# FURIN (Furin, paired basic amino acid cleaving enzyme) in Canis lupus

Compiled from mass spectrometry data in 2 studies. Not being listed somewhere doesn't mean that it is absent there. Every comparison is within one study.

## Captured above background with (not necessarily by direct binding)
  streptavidin pull-downs from canine MDCK cells stably expressing OSBP-TurboID-HA vs streptavidin pull-downs from wild-type canine MDCK cells without TurboID; OSBP-TurboID vs wild-type cells without TurboID: quantified only in DMSO (n=3)
  anti-GFP pull-downs from MDCK-C7 cells expressing tagged human claudins or GFP; claudin 10b pull-down vs GFP alone: 6.2× (n=4)
  anti-GFP pull-downs from MDCK-C7 cells expressing tagged human claudins or GFP; claudin 15 pull-down vs GFP alone: 2.2× (n=4)
  anti-GFP pull-downs from MDCK-C7 cells expressing tagged human claudins or GFP; claudin 9 pull-down vs GFP alone: 2.4× (n=4)